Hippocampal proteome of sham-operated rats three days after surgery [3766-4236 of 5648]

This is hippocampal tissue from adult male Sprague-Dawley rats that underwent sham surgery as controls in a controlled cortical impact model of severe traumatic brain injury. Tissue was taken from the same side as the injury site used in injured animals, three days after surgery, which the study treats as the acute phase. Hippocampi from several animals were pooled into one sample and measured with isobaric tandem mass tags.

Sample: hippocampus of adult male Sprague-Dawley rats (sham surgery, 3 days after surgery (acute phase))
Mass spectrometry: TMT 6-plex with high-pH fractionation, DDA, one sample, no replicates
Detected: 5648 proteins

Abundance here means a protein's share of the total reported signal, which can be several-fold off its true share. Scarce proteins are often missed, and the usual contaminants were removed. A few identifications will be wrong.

| gene | name | share (ppm) |
| --- | --- | --- |
| Ccar1 | Cell division cycle and apoptosis regulator protein 1 | 34 |
| Stau2 | Double-stranded RNA-binding protein Staufen homolog 2 | 34 |
| Pak4 | Non-specific serine/threonine protein kinase | 34 |
| Sema5a | Semaphorin-5A | 34 |
| Pnma8b | PNMA family member 8B | 34 |
| Ca1 | Carbonic anhydrase 1 | 34 |
| Bbs7 | Bardet-Biedl syndrome 7 protein homolog | 34 |
| Inpp5k | Inositol polyphosphate-5-phosphatase K | 34 |
| Slco1c1 | Solute carrier organic anion transporter family member 1C1 | 33 |
| Bag1 | BAG family molecular chaperone regulator 1 | 33 |
| Vwa8 | von Willebrand factor A domain-containing protein 8 | 33 |
| Tra2b | Transformer-2 protein homolog beta | 33 |
| Plekha1 | Pleckstrin homology domain containing A1 | 33 |
| Anp32e | Acidic leucine-rich nuclear phosphoprotein 32 family member E | 33 |
| Scrg1 | Scrapie-responsive protein 1 | 33 |
| Fis1 | Mitochondrial fission 1 protein | 33 |
| Gramd1a | Protein Aster-A | 33 |
| U2af1 | U2 small nuclear RNA auxiliary factor 1 | 33 |
| Miga2 | Mitoguardin 2 | 33 |
| Ctr9 | RNA polymerase-associated protein CTR9 homolog | 33 |
| Hcn1 | Potassium/sodium hyperpolarization-activated cyclic nucleotide-gated channel 1 | 33 |
| Samd9l | Sterile alpha motif domain containing 9 like | 33 |
| Dennd5a | DENN domain-containing protein 5A | 33 |
| Znrf1 | E3 ubiquitin-protein ligase ZNRF1 | 33 |
| Nlgn3 | Neuroligin-3 | 33 |
| Dennd10 | DENN domain containing 10 | 33 |
| Gucy1a1 | Guanylate cyclase soluble subunit alpha-1 | 33 |
| Ankrd13d | Ankyrin repeat domain 13D | 33 |
| Vwa5al1 | von Willebrand factor A domain-containing protein 5A | 33 |
| Snrpg | Small nuclear ribonucleoprotein G | 33 |
| Prpsap1 | Phosphoribosyl pyrophosphate synthase-associated protein 1 | 33 |
| Mrpl40 | Large ribosomal subunit protein mL40 | 33 |
| Suox | Sulfite oxidase, mitochondrial | 33 |
| Cdh10 | Cadherin 10 | 33 |
| Gpr37l1 | G-protein coupled receptor 37-like 1 | 33 |
| Pex11b | Peroxisomal biogenesis factor 11 beta | 32 |
| Kcnab1 | Voltage-gated potassium channel subunit beta-1 | 32 |
| Hycc1 | Hyccin PI4KA lipid kinase complex subunit 1 | 32 |
| Smarcc1 | SWI/SNF related, matrix associated, actin dependent regulator of chromatin, subfamily c, member 1 | 32 |
| Zc3h7b | Zinc finger CCCH-type containing 7B | 32 |
| Mrpl17 | Large ribosomal subunit protein bL17m | 32 |
| Psmg1 | Proteasome assembly chaperone 1 | 32 |
| Cog3 | Conserved oligomeric Golgi complex subunit 3 | 32 |
| Uckl1 | Uridine-cytidine kinase | 32 |
| Fam234b | Protein FAM234B | 32 |
| Ptbp1 | Polypyrimidine tract-binding protein 1 | 32 |
| Peak1 | Inactive tyrosine-protein kinase PEAK1 | 32 |
| Nup35 | Nucleoporin NUP35 | 32 |
| Rbm4b | RNA-binding protein 4B | 32 |
| Mt-atp6 | ATP synthase F(0) complex subunit a | 32 |
| Tbc1d5 | TBC1 domain family member 5 | 32 |
| Ppfia1 | PTPRF interacting protein alpha 1 | 32 |
| Tmem132b | Transmembrane protein 132B | 32 |
| Cacnb1 | Voltage-dependent L-type calcium channel subunit beta-1 | 32 |
| Commd2 | COMM domain containing 2 | 32 |
| Rab27b | Ras-related protein Rab-27B | 32 |
| Plgrkt | Plasminogen receptor (KT) | 32 |
| Ube2h | Ubiquitin-conjugating enzyme E2 H | 32 |
| Foxred1 | FAD-dependent oxidoreductase domain-containing protein 1 | 32 |
| Usp4 | Ubiquitin carboxyl-terminal hydrolase 4 | 32 |
| Rpap3 | RNA polymerase II-associated protein 3 | 32 |
| Cbarp | CACN subunit beta associated regulatory protein | 32 |
| Mt-co1 | Cytochrome c oxidase subunit 1 | 32 |
| Eif3m | Eukaryotic translation initiation factor 3 subunit M | 32 |
| Gid8 |  | 32 |
| Lyrm4 | LYR motif containing 4 | 32 |
| Fam120b | Constitutive coactivator of peroxisome proliferator-activated receptor gamma | 32 |
| Ppfibp1 | PPFIA binding protein 1 | 32 |
| Nfx1 | Nuclear transcription factor, X-box binding 1 | 32 |
| Hs1bp3 | HCLS1-binding protein 3 | 32 |
| Ttc9 | Tetratricopeptide repeat domain 9 | 32 |
| Rps6kb1 | Ribosomal protein S6 kinase beta-1 | 32 |
| Lrrc8d | Volume-regulated anion channel subunit LRRC8D | 32 |
| Uros | Uroporphyrinogen III synthase | 32 |
| Ssbp3 | Single-stranded DNA-binding protein 3 | 32 |
| Phaf1 | Phagosome assembly factor 1 | 32 |
| Erlin1 | Erlin-1 | 32 |
| C13h1orf21 | Similar to human chromosome 1 open reading frame 21 | 31 |
| Tamm41 | Phosphatidate cytidylyltransferase, mitochondrial | 31 |
| Arid1a | AT-rich interaction domain 1A | 31 |
| Coro2a | Coronin | 31 |
| Hspa12b | Heat shock protein family A (Hsp70) member 12B | 31 |
| Cfap20 | Cilia and flagella associated protein 20 | 31 |
| Ranbp9 | RAN binding protein 9 | 31 |
| Polr2a | DNA-directed RNA polymerase | 31 |
| Agt | Angiotensinogen | 31 |
| Kifap3 | Kinesin-associated protein 3 | 31 |
| Pxn | Paxillin | 31 |
| Ephb3 | Receptor protein-tyrosine kinase | 31 |
| Sympk | Symplekin | 31 |
| Smarca2 | SWI/SNF-related matrix-associated actin-dependent regulator of chromatin a2 | 31 |
| Cacng2 | Voltage-dependent calcium channel gamma-2 subunit | 31 |
| Ptbp2 | Polypyrimidine tract-binding protein 2 | 31 |
| Pla2g6 | 85/88 kDa calcium-independent phospholipase A2 | 31 |
| Pelp1 | Proline-, glutamic acid- and leucine-rich protein 1 | 31 |
| Dpcd | Protein DPCD | 31 |
| Cyp4x1 | Cytochrome P450 4X1 | 31 |
| Ca4 | Carbonic anhydrase 4 | 31 |
| Rbm22 | Pre-mRNA-splicing factor RBM22 | 31 |
| Crabp1 | Cellular retinoic acid-binding protein 1 | 31 |
| Sh3bp5 | SH3 domain-binding protein 5 | 31 |
| Inppl1 | Phosphatidylinositol 3,4,5-trisphosphate 5-phosphatase 2 | 31 |
| LOC100911713 |  | 31 |
| Hexim1 | Protein HEXIM1 | 31 |
| Acat2 | Acetyl-CoA acetyltransferase, cytosolic | 31 |
| Actl6b | Actin-like protein 6B | 31 |
| Tgm2 | Protein-glutamine gamma-glutamyltransferase 2 | 31 |
| Fyttd1 | UAP56-interacting factor | 31 |
| Ncbp1 | Nuclear cap-binding protein subunit 1 | 31 |
| Pik3r2 | Phosphatidylinositol 3-kinase regulatory subunit beta | 31 |
| Ccm2 | CCM2 scaffold protein | 31 |
| Amt | Aminomethyltransferase | 31 |
| Tcn2 | Transcobalamin-2 | 31 |
| Rapgef1 | CRK SH3-binding GNRP | 31 |
| Rab30 | RAB30, member RAS onco family | 31 |
| Lsm12 | LSM12 homolog | 31 |
| Kcnj13 | Inward rectifier potassium channel 13 | 31 |
| C1qtnf4 |  | 31 |
| Gemin5 | Gem-associated protein 5 | 31 |
| Gpr17 | Uracil nucleotide/cysteinyl leukotriene receptor | 31 |
| Timm17b | Translocase of inner mitochondrial membrane 17b | 31 |
| Galnt9 | Polypeptide N-acetylgalactosaminyltransferase | 31 |
| Tmem43 | Transmembrane protein 43 | 31 |
| Rab28 | Ras-related protein Rab-28 | 31 |
| Lpcat3 | Lysophospholipid acyltransferase 5 | 31 |
| Engase | mannosyl-glycoprotein endo-beta-N-acetylglucosaminidase | 31 |
| Yme1l1 | ATP-dependent zinc metalloprotease YME1L1 | 31 |
| Ptprg | Protein-tyrosine-phosphatase | 31 |
| Tap1 | Antigen peptide transporter 1 | 31 |
| Nup160 | Nucleoporin 160 | 30 |
| Commd1 | COMM domain-containing protein 1 | 30 |
| Ewsr1 | RNA-binding protein EWS | 30 |
| Arfip2 | Arfaptin-2 | 30 |
| Ppp1r1b | Protein phosphatase 1 regulatory subunit 1B | 30 |
| Itga7 | Integrin alpha-7 | 30 |
| Hace1 | E3 ubiquitin-protein ligase HACE1 | 30 |
| Cnot9 | CCR4-NOT transcription complex subunit 9 | 30 |
| Mcam | Cell surface glycoprotein MUC18 | 30 |
| Prkg1 | cGMP-dependent protein kinase | 30 |
| Tmem106b | Transmembrane protein 106B | 30 |
| Slain2 | SLAIN motif family, member 2 | 30 |
| Tango2 | Transport and golgi organization 2 homolog | 30 |
| Ccndbp1 | Cyclin-D1-binding protein 1 | 30 |
| Mrps34 | SplA/ryanodine receptor domain and SOCS box containing 3 | 30 |
| Nup210 | Nuclear pore membrane glycoprotein 210 | 30 |
| Gns | N-acetylglucosamine-6-sulfatase | 30 |
| Gabarapl1 | Gamma-aminobutyric acid receptor-associated protein-like 1 | 30 |
| Cstf1 | Cleavage stimulation factor subunit 1 | 30 |
| Mrpl3 | Large ribosomal subunit protein uL3m | 30 |
| Hyi | Hydroxypyruvate isomerase | 30 |
| Slc16a1 | Monocarboxylate transporter 1 | 30 |
| Tsc22d2 | TSC22 domain family, member 2 | 30 |
| Isoc1 | Isochorismatase domain-containing protein 1 | 30 |
| Gsdme | Gasdermin E | 30 |
| Pcdh19 | Protocadherin-19 | 30 |
| Tmem87a | Transmembrane protein 87A | 30 |
| Pmm1 | Phosphomannomutase | 30 |
| Disp2 | Protein dispatched homolog 2 | 30 |
| Plppr2 | Phospholipid phosphatase-related protein type 2 | 30 |
| Spata13 | Spermatogenesis associated 13 | 30 |
| Sdhaf2 | Succinate dehydrogenase assembly factor 2, mitochondrial | 30 |
| Col6a1 | Collagen alpha-1(VI) chain | 30 |
| A0A0G2JZD1 |  | 30 |
| Phf14 | PHD finger protein 14 | 30 |
| Gigyf1 | GRB10 interacting GYF protein 1 | 30 |
| Htra1 | Serine protease HTRA1 | 30 |
| Golm1 | Golgi membrane protein 1 | 30 |
| Atox1 | Copper transport protein ATOX1 | 30 |
| Lrsam1 | Leucine rich repeat and sterile alpha motif containing 1 | 30 |
| P0CD96 | Overexpressed in colon carcinoma 1 protein homolog | 30 |
| Emc3 | ER membrane protein complex subunit 3 | 30 |
| Szrd1 | SUZ RNA-binding domain-containing | 30 |
| Nup153 | Nuclear pore complex protein Nup153 | 30 |
| Vav3 | Vav guanine nucleotide exchange factor 3 | 29 |
| Cstf2 | Cleavage stimulation factor subunit 2 | 29 |
| Epb41 | Protein 4.1 | 29 |
| Zfand2b | AN1-type zinc finger protein 2B | 29 |
| Herc2 | HECT-type E3 ubiquitin transferase | 29 |
| Sh3bp4 | SH3 domain-binding protein 4 | 29 |
| Ctps2 | CTP synthase 2 | 29 |
| Jph3 | Junctophilin | 29 |
| Tmlhe | Trimethyllysine dioxygenase, mitochondrial | 29 |
| Ift25 | Intraflagellar transport 25 | 29 |
| Oxsm | 3-oxoacyl-[acyl-carrier-protein] synthase, mitochondrial | 29 |
| Mpv17 | Mitochondrial inner membrane protein Mpv17 | 29 |
| Nup85 | Nuclear pore complex protein Nup85 | 29 |
| Parp1 | Poly [ADP-ribose] polymerase 1 | 29 |
| Polr2c | DNA-directed RNA polymerase II subunit RPB3 | 29 |
| Rbm15 | RNA-binding protein 15 | 29 |
| Kras | GTPase KRas | 29 |
| Ptdss2 | Phosphatidylserine synthase 2 | 29 |
| Apbb1 | Amyloid beta precursor protein binding family B member 1 | 29 |
| Rab34 | Ras-related protein Rab-34 | 29 |
| Frmpd4 | FERM and PDZ domain containing 4 | 29 |
| Rftn1 | Raftlin lipid raft linker 1 | 29 |
| Ipo13 | Importin-13 | 29 |
| Magee1 | Melanoma-associated antigen E1 | 29 |
| Txndc9 | Thioredoxin domain-containing protein 9 | 29 |
| Naa50 | N-alpha-acetyltransferase 50 | 29 |
| Sirt3 | NAD-dependent protein deacetylase | 29 |
| Ngly1 | Peptide-N(4)-(N-acetyl-beta-glucosaminyl)asparagine amidase | 29 |
| P2ry12 | P2Y purinoceptor 12 | 29 |
| Nt5e | 5'-nucleotidase | 29 |
| Alg5 |  | 29 |
| Ptrh2 |  | 29 |
| Ufsp2 | Ufm1-specific protease 2 | 29 |
| Samd14 | Sterile alpha motif domain-containing protein 14 | 29 |
| Hars2 | histidine--tRNA ligase | 29 |
| Lrfn4/Lrfn2 | Leucine-rich repeat and fibronectin type-III domain-containing protein 4 | 29 |
| Galk2 | N-acetylgalactosamine kinase | 29 |
| Egfr | Receptor protein-tyrosine kinase | 29 |
| Ddx18 | ATP-dependent RNA helicase | 29 |
| Cavin3 | Caveolae-associated protein 3 | 28 |
| Capza1 | F-actin-capping protein subunit alpha-1 | 28 |
| Pde4a | 3',5'-cyclic-AMP phosphodiesterase 4A | 28 |
| Dhrs13 |  | 28 |
| Ephx2 | Bifunctional epoxide hydrolase 2 | 28 |
| Aqp1 | Aquaporin-1 | 28 |
| Apoa4 | Apolipoprotein A-IV | 28 |
| Hmgb1 | High mobility group protein B1 | 28 |
| Ubqln4 | Ubiquilin-4 | 28 |
| Ghdc | GH3 domain containing | 28 |
| Odr4 | Protein odr-4 homolog | 28 |
| Dhx57 | RNA helicase | 28 |
| Usp54 | Ubiquitin carboxyl-terminal hydrolase 54 | 28 |
| Ccdc186 | Coiled-coil domain containing 186 | 28 |
| Znrd2 | Zinc ribbon domain containing 2 | 28 |
| Asph | Aspartyl/asparaginyl beta-hydroxylase | 28 |
| Mul1 | Mitochondrial ubiquitin ligase activator of NFKB 1 | 28 |
| Slit1 | Slit homolog 1 protein | 28 |
| Stmn4 | Stathmin-4 | 28 |
| Inpp5b | phosphoinositide 5-phosphatase | 28 |
| Dazap1 | DAZ-associated protein 1 | 28 |
| Armcx3 | Armadillo repeat-containing X-linked protein 3 | 28 |
| Vps37b | VPS37B subunit of ESCRT-I | 28 |
| Sidt1 | SID1 transmembrane family member 1 | 28 |
| Slc35f6 | Solute carrier family 35 member F6 | 28 |
| Mtmr7 | Myotubularin related protein 7 | 28 |
| Rgs17 | Regulator of G-protein signaling 17 | 28 |
| Bbs2 | BBSome complex member BBS2 | 28 |
| Rpa2 | Replication protein A 32 kDa subunit | 28 |
| Adam17 | Disintegrin and metalloproteinase domain-containing protein 17 | 28 |
| Fgf2 | Fibroblast growth factor 2 | 28 |
| Mcoln1 | Mucolipin TRP cation channel 1 | 28 |
| A0A0G2JXG5 |  | 28 |
| Fcer1g | High affinity immunoglobulin epsilon receptor subunit gamma | 28 |
| Prrc2b | Proline-rich coiled-coil 2B | 28 |
| Abcc3 | ATP-binding cassette sub-family C member 3 | 28 |
| Gbp2 | Guanylate-binding protein 2 | 28 |
| Lhfpl2 | LHFPL tetraspan subfamily member 2 protein | 28 |
| Strada | STE20-related kinase adapter protein alpha | 28 |
| Bcl2l1 | Bcl-2-like protein 1 | 28 |
| Plekhg5 | Pleckstrin homology domain-containing family G member 5 | 28 |
| Drg1 | Developmentally-regulated GTP-binding protein 1 | 27 |
| Aldh16a1 | Aldehyde dehydrogenase family 16 member A1 | 27 |
| Arhgap25 | Rho GTPase activating protein 25 | 27 |
| Cnot4 | CCR4-NOT transcription complex subunit 4 | 27 |
| Rbm3 | RNA-binding protein 3 | 27 |
| Rap1b | Ras-related protein Rap-1b | 27 |
| Eefsec |  | 27 |
| Stk10 | Serine/threonine-protein kinase 10 | 27 |
| Fhl2 | Four and a half LIM domains protein 2 | 27 |
| Megf9 | Multiple epidermal growth factor-like domains protein 9 | 27 |
| Exd2 | Exonuclease 3'-5' domain-containing protein 2 | 27 |
| Ptpmt1 | Phosphatidylglycerophosphatase and protein-tyrosine phosphatase 1 | 27 |
| Hcn3 | Potassium/sodium hyperpolarization-activated cyclic nucleotide-gated channel 3 | 27 |
| Aplp2 | Amyloid beta precursor like protein 2 | 27 |
| Cpped1 | Serine/threonine-protein phosphatase CPPED1 | 27 |
| Prkab2 | 5'-AMP-activated protein kinase subunit beta-2 | 27 |
| Akt1s1 | AKT1 substrate 1 | 27 |
| Syt13 | Synaptotagmin-13 | 27 |
| Serpinc1 | Antithrombin-III | 27 |
| Brd4 | Bromodomain containing 4 | 27 |
| Crbn | Protein cereblon | 27 |
| Zfand5 | AN1-type zinc finger protein 5 | 27 |
| A0A0G2K7L0 |  | 27 |
| Plg | Plasminogen | 27 |
| Lactb2 | Endoribonuclease LACTB2 | 27 |
| Lsm2 | LSM2 homolog, U6 small nuclear RNA and mRNA degradation associated | 27 |
| Svip | Small VCP/p97-interacting protein | 27 |
| Ctcf | Transcriptional repressor CTCF | 27 |
| Plscr3 | Phospholipid scramblase 3 | 27 |
| Sh2b1 | SH2B adapter protein 1 | 27 |
| Fbxo21 | F-box protein 21 | 27 |
| Arl2bp | ADP-ribosylation factor-like protein 2-binding protein | 27 |
| Pick1 | PRKCA-binding protein | 27 |
| Pik3ca | Phosphatidylinositol 4,5-bisphosphate 3-kinase catalytic subunit alpha isoform | 27 |
| Tcf20 | Transcription factor 20 | 27 |
| Tle4 | Transducin-like enhancer protein 4 | 27 |
| Slc4a7 | Sodium bicarbonate cotransporter 3 | 27 |
| Ndufaf7 | Protein arginine methyltransferase NDUFAF7, mitochondrial | 27 |
| Fbln1 | Fibulin-1 | 27 |
| Cr1l | Complement component receptor 1-like protein | 27 |
| G3bp1 | Ras GTPase-activating protein-binding protein 1 | 27 |
| Dock11 | Dedicator of cytokinesis 11 | 27 |
| Rp2 | Protein XRP2 | 27 |
| Gfpt1 | Glutamine--fructose-6-phosphate aminotransferase [isomerizing] 1 | 27 |
| Cdc42ep1 | Cdc42 effector protein 1 | 27 |
| Rae1 | mRNA export factor | 27 |
| Cpsf1 | Cleavage and polyadenylation specificity factor subunit 1 | 27 |
| Enpp2 | Autotaxin | 27 |
| Kcnq5 | Potassium voltage-gated channel subfamily Q member 5 | 27 |
| Hpcal4 | Hippocalcin-like protein 4 | 27 |
| Dcaf8 | DDB1- and CUL4-associated factor 8 | 27 |
| Elp4 | Elongator complex protein 4 | 27 |
| Bin2 | Bridging integrator 2 | 27 |
| Nup107 | Nuclear pore complex protein Nup107 | 26 |
| L3hypdh |  | 26 |
| Vps8 | VPS8 subunit of CORVET complex | 26 |
| Chpt1 | Cholinephosphotransferase 1 | 26 |
| Zdhhc5 | Palmitoyltransferase ZDHHC5 | 26 |
| Ppp1r13b | Protein phosphatase 1, regulatory subunit 13B | 26 |
| Tbl2 |  | 26 |
| Slc16a7 | Monocarboxylate transporter 2 | 26 |
| Bpnt2 | Golgi-resident adenosine 3',5'-bisphosphate 3'-phosphatase | 26 |
| Urod | Uroporphyrinogen decarboxylase | 26 |
| Coq7 | NADPH-dependent 3-demethoxyubiquinone 3-hydroxylase, mitochondrial | 26 |
| Gpkow | G-patch domain and KOW motifs-containing protein | 26 |
| Ndufb3l1 | NADH dehydrogenase [ubiquinone] 1 beta subcomplex subunit 3 | 26 |
| Sqor | Sulfide:quinone oxidoreductase, mitochondrial | 26 |
| Os9 | Protein OS-9 | 26 |
| Dennd11 | DENN domain-containing protein 11 | 26 |
| Cttnbp2nl | CTTNBP2 N-terminal like | 26 |
| Agpat5 |  | 26 |
| Rhof | Ras homolog family member F, filopodia associated | 26 |
| Cdkn1b | Cyclin-dependent kinase inhibitor 1B | 26 |
| Palld | Palladin | 26 |
| Aftph | Aftiphilin | 26 |
| Aass | Alpha-aminoadipic semialdehyde synthase, mitochondrial | 26 |
| Fam210b |  | 26 |
| Diaph2 | Diaphanous-related formin 2 | 26 |
| Tbc1d22a | TBC1 domain family, member 22a | 26 |
| Otud6b | ubiquitinyl hydrolase 1 | 26 |
| Jagn1 | Protein jagunal homolog 1 | 26 |
| Dbndd2 |  | 26 |
| Abcb6 | ATP-binding cassette sub-family B member 6 | 26 |
| Plekhb2 | Pleckstrin homology domain containing B2 | 26 |
| Mrps25 | Small ribosomal subunit protein mS25 | 26 |
| Gabra2 | Gamma-aminobutyric acid receptor subunit alpha-2 | 26 |
| Trappc1 | Trafficking protein particle complex subunit 1 | 26 |
| Agap1 | Arf-GAP with GTPase, ANK repeat and PH domain-containing protein 1 | 26 |
| LOC100909750 | Non-specific protein-tyrosine kinase | 26 |
| Sbf2 | LOC691036 protein | 26 |
| A0A0G2JYD3 |  | 26 |
| Dis3 | Exosome complex exonuclease RRP44 | 26 |
| Mast4 | non-specific serine/threonine protein kinase | 26 |
| Cgref1 | Cell growth regulator with EF hand domain protein 1 | 26 |
| Sqstm1 | Sequestosome-1 | 26 |
| Bnip1 | Vesicle transport protein SEC20 | 26 |
| LOC100909715 |  | 26 |
| Nol3 | Nucleolar protein 3 | 26 |
| Slc25a53 | Mcart1l protein | 26 |
| LOC691056 | 5E5 antigen | 26 |
| Gga2 | Golgi associated, gamma adaptin ear containing, ARF binding protein 2 | 26 |
| Tmem130 | Transmembrane protein 130 | 26 |
| Cyth3 | Cytohesin-3 | 26 |
| Fitm2 | Fat storage-inducing transmembrane protein 2 | 25 |
| Pdzd8 | PDZ domain-containing protein 8 | 25 |
| Neto1 | Neuropilin and tolloid-like protein 1 | 25 |
| C1qb | Complement C1q subcomponent subunit B | 25 |
| Ptar1 | Protein prenyltransferase alpha subunit repeat containing 1 | 25 |
| Nudt16 | U8 snoRNA-decapping enzyme | 25 |
| Cox11 | Cytochrome c oxidase copper chaperone COX11 | 25 |
| Aif1 | Allograft inflammatory factor 1 | 25 |
| Fermt3 | FERM domain containing kindlin 3 | 25 |
| Jam2 | Junctional adhesion molecule B | 25 |
| Dctn6 |  | 25 |
| Rbm27 | RNA binding motif protein 27 | 25 |
| Spcs2 | Signal peptidase complex subunit 2 | 25 |
| Ptgr3 | 15-oxoprostaglandin 13-reductase | 25 |
| Stx4 | Syntaxin-4 | 25 |
| Naa25 | N-alpha-acetyltransferase 25, NatB auxiliary subunit | 25 |
| Slc27a3 | long-chain-fatty-acid--CoA ligase | 25 |
| Cars2 | Probable cysteine--tRNA ligase, mitochondrial | 25 |
| Impdh1 | Inosine-5'-monophosphate dehydrogenase 1 | 25 |
| Hacd2 | Very-long-chain (3R)-3-hydroxyacyl-CoA dehydratase | 25 |
| Prmt8 | Protein arginine methyltransferase 8 | 25 |
| Slc35f1 | Solute carrier family 35, member F1 | 25 |
| Ankrd52 | Ankyrin repeat domain 52 | 25 |
| Hax1 | HCLS1-associated protein X-1 | 25 |
| Bdnf | Neurotrophic factor BDNF precursor form | 25 |
| Snrpd1 |  | 25 |
| Rspry1 | Ring finger and SPRY domain containing 1 | 25 |
| Dcn | Decorin | 25 |
| Commd9 | COMM domain containing 9 | 25 |
| Cacna1c | Voltage-dependent L-type calcium channel subunit alpha-1C | 25 |
| Celsr2 | Cadherin EGF LAG seven-pass G-type receptor 2 | 25 |
| Dcxr | L-xylulose reductase | 25 |
| Tex264 |  | 25 |
| Hap1 | Huntingtin-associated protein 1 | 25 |
| Apoa1 | Apolipoprotein A-I | 25 |
| Pomgnt2 | Protein O-linked-mannose beta-1,4-N-acetylglucosaminyltransferase 2 | 25 |
| Mrpl44 |  | 25 |
| Entpd6 | Ectonucleoside triphosphate diphosphohydrolase 6 | 25 |
| Hs2st1 | Heparan sulfate 2-O-sulfotransferase 1 | 25 |
| Jph4 | Junctophilin-4 | 25 |
| Pals1 | Protein PALS1 | 25 |
| Slc33a1 | Acetyl-coenzyme A transporter 1 | 25 |
| Ablim3 | Actin binding LIM protein family, member 3 | 25 |
| Pex6 | Peroxisomal ATPase PEX6 | 25 |
| Itih4 | Inter-alpha-inhibitor H4 heavy chain | 25 |
| Gar1 | H/ACA ribonucleoprotein complex subunit 1 | 25 |
| Stard3nl | STARD3 N-terminal like | 25 |
| Mthfs | 5-formyltetrahydrofolate cyclo-ligase | 25 |
| Cnnm2 | Metal transporter CNNM2 | 25 |
| Ap1s2 | AP complex subunit sigma | 25 |
| Nck1 | Cytoplasmic protein | 25 |
| Parl | Presenilin-associated rhomboid-like protein, mitochondrial | 25 |
| Wdr54 | WD repeat domain 54 | 25 |
| Syt6 | Synaptotagmin-6 | 25 |
| Ublcp1 | Ubiquitin-like domain-containing CTD phosphatase 1 | 25 |
| Sgsm2 | Small G protein signaling modulator 2 | 25 |
| Rbmx | RNA-binding motif protein, X chromosome | 25 |
| Xrn1 | 5'-3' exoribonuclease 1 | 24 |
| Hook1 | Hook microtubule-tethering protein 1 | 24 |
| Tspyl4 |  | 24 |
| Pycard | PYD and CARD domain containing | 24 |
| Pi4kb | Phosphatidylinositol 4-kinase beta | 24 |
| Ankrd46 | Ankyrin repeat domain-containing protein 46 | 24 |
| Ankh | Mineralization regulator ANKH | 24 |
| Ankrd13a | Ankyrin repeat domain 13a | 24 |
| Tusc2 | Tumor suppressor 2, mitochondrial calcium regulator | 24 |
| Fastkd2 | FAST kinase domain-containing protein 2, mitochondrial | 24 |
| Trappc2l | Trafficking protein particle complex subunit 2-like protein | 24 |
| Lrfn1 | Leucine-rich repeat and fibronectin type III domain-containing protein 1 | 24 |
| Zc3h14 | Zinc finger CCCH domain-containing protein 14 | 24 |
| Krit1 | Krev interaction trapped protein 1 | 24 |
| Acox3 | Peroxisomal acyl-coenzyme A oxidase 3 | 24 |
| Ogfrl1 | Opioid growth factor receptor-like protein 1 | 24 |
| Hist2h2ab | Histone H2A | 24 |
| Yod1 | Ubiquitin thioesterase OTU1 | 24 |
| Fn3krp | protein-ribulosamine 3-kinase | 24 |
| Nop58 | Nucleolar protein 58 | 24 |
| Bltp3a | Bridge-like lipid transfer protein family member 3A | 24 |
| Focad | Focadhesin | 24 |
| Bmerb1 | bMERB domain-containing protein 1 | 24 |
| Cnot2 | CCR4-NOT transcription complex, subunit 2 | 24 |
| Rab9a | Ras-related protein Rab-9A | 24 |
| Tmem132e | Transmembrane protein 132E | 24 |
| Fam98b | Family with sequence similarity 98, member B | 24 |
| Hmgn5 | High mobility group nucleosome-binding domain-containing protein 5 | 24 |
| Bcas2 | Pre-mRNA-splicing factor SPF27 | 24 |
| Pcsk2 | Neuroendocrine convertase 2 | 24 |
| Trappc13 | Trafficking protein particle complex subunit 13 | 24 |
| Pcna | Proliferating cell nuclear antigen | 24 |
| Tmem41b | Transmembrane protein 41B | 24 |
| Atp6v1g1 | V-type proton ATPase subunit G | 24 |
| Csnk1e | non-specific serine/threonine protein kinase | 24 |
| Sfr1 | Swi5-dependent recombination DNA repair protein 1 homolog | 24 |
| Akap10 | A-kinase anchoring protein 10 | 24 |
| Rims2 | Regulating synaptic membrane exocytosis protein 2 | 24 |
| Cgnl1 | Cingulin-like 1 | 24 |
| Srsf10 | Serine/arginine-rich splicing factor 10 | 24 |
| Hmgn3 | High mobility group nucleosome-binding domain-containing protein 3 | 24 |
| Surf4 | Surfeit locus protein 1 | 24 |
| Reln | Reelin | 24 |
| Gabra4 | Gamma-aminobutyric acid receptor subunit alpha-4 | 24 |
| Naa11 | N-alpha-acetyltransferase 11 | 24 |
| Dpy19l1 | Protein C-mannosyl-transferase DPY19L1 | 24 |
| Pnpla6 | Patatin-like phospholipase domain containing 6 | 24 |
| Ip6k1 | Inositol hexakisphosphate kinase 1 | 24 |
| Dglucy | D-glutamate cyclase, mitochondrial | 24 |
| G4 | Uncharacterized protein C6orf47 homolog | 24 |
| Gjc2 | Gap junction gamma-2 protein | 24 |
| Chchd2 |  | 24 |
| Cx3cl1 | Fractalkine | 24 |
| Syap1 | Synapse-associated protein 1 | 24 |
| Fbxo3 | F-box only protein 3 | 24 |
| Dgka | Diacylglycerol kinase alpha | 24 |
| Rprd1b | Regulation of nuclear pre-mRNA domain-containing protein | 23 |
| Zdhhc20 | Palmitoyltransferase | 23 |